Cilia- and flagella-associated protein 43 (Cfap43) in Mus musculus

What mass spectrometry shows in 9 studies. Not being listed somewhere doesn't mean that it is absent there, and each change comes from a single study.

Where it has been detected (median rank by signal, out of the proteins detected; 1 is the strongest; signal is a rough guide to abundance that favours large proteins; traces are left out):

sperm [no. 1100 of 4600 (2 studies, 1100 to 1200)]
tendon [no. 1300 of 2300 (1 study)]
round spermatids [no. 3300 of 7000 (1 study)]
diaphragm [no. 3700 of 6100 (1 study)]
testis [no. 4100 of 5900 (3 studies, 300 to 4500)]

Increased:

zygotene vs leptotene spermatocytes — sorted male germ cells from mouse testis — quantified only in Zygotene (n=3)
early diplotene vs late pachytene spermatocytes — sorted male germ cells from mouse testis — 3.2-fold (n=3)

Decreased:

DSS colitis day 10 vs healthy — decellularized extracellular matrix of colon from mice — 2.6-fold (n=5)
DSS colitis day 80 vs healthy — decellularized extracellular matrix of colon from mice — 2.7-fold (n=5)